**psmd6.S (26S proteasome non-ATPase regulatory subunit 6), Xenopus laevis [Q5XGT1]**

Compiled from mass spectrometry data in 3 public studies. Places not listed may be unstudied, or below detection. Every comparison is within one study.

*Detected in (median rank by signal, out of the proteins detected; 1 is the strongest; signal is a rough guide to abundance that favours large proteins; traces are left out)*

  oocytes; #760 of 5100 (1 study)
  animal cap blastomeres; #340 of 740 (1 study)

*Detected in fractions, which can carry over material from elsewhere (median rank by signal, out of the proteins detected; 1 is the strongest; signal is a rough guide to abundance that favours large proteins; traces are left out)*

  egg extract, sucrose gradient fraction; #190 of 2000 (1 study)